== CHRNE (Acetylcholine receptor subunit epsilon), Homo sapiens ==

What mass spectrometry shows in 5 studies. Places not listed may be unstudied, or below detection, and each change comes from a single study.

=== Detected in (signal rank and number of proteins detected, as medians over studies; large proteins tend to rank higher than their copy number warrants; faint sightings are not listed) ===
- colorectal tumor	rank 3800 of 10000 (1 study)
- head and neck squamous cell carcinoma tumor	rank 4500 of 9200 (1 study)

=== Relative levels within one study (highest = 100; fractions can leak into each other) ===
- large intestine cancer cell lines 100, soft tissue cancer cell lines 65, breast cancer cell lines 65, stomach cancer cell lines 63, down to upper aerodigestive tract cancer cell lines 33

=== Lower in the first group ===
- term vs second trimester gestation — extracellular vesicles isolated from human amniotic fluid — quantified only in Second trimester (n=6)

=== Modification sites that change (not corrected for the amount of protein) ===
- S367 phosphorylation (Q04844): MRTX1257 (72 h) vs DMSO — human SW837 colorectal cancer cells — 2.1-fold higher (n=4)